Title: lprG – Lipoarabinomannan carrier protein LprG in Mycobacterium tuberculosis

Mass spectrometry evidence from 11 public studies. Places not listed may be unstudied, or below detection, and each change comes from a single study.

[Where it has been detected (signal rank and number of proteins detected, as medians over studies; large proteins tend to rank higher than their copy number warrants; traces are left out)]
cultured cells  #170 of 2100 (10 studies, middle half 120 to 250)

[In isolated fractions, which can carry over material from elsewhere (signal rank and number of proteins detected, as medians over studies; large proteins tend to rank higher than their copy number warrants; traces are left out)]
cultured cells, culture medium  #110 of 730 (1 study)

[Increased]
culture filtrate of Mycobacterium tuberculosis clinical isolate S169 cultures; acid stress pH 4.5 vs pH 6.5: 2.7× (n=3)